## Rattus norvegicus Cyp39a1 – Cytochrome P450, family 39, subfamily a, polypeptide 1

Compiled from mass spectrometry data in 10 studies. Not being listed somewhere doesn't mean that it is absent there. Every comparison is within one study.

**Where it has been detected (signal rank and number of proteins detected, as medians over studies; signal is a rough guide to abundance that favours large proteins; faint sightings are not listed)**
  liver [rank 1300 of 3700 (7 studies, 680 to 1600)]
  primary hepatocytes [rank 1300 of 2200 (1 study)]

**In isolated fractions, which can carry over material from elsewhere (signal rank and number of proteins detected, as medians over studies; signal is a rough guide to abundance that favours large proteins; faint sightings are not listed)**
  liver, microsomes [rank 500 of 5400 (1 study)]

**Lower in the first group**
  3 days of differentiation vs undifferentiated myoblasts [membrane-enriched fraction of rat L6 myoblast cell line differentiated into myotubes]: 1.6-fold (n=3)
  7-day myotubes vs undifferentiated myoblasts [membrane-enriched fraction of rat L6 myoblast cell line differentiated into myotubes]: 1.7-fold (n=3)